== Single-strand selective monofunctional uracil-DNA glycosylase (Smug1) in Rattus norvegicus ==

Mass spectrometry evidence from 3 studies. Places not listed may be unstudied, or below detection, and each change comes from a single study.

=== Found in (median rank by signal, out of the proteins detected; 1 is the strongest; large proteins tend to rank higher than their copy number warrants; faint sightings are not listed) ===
* PC12 cells | rank 1100 of 1900 (1 study)
* INS-1E cells | rank 5900 of 10000 (1 study)

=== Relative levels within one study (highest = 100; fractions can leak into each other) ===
* fractions of INS-1E cells: cytoplasm 100, whole 29

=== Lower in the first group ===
* bronchopulmonary dysplasia model with vehicle vs sham — lungs of neonatal rats — quantified only in Sham (n=6)

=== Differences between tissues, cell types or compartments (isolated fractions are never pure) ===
* cytoplasm vs total lysate — Rattus norvegicus INS-1E cells — 2.6-fold higher (n=3)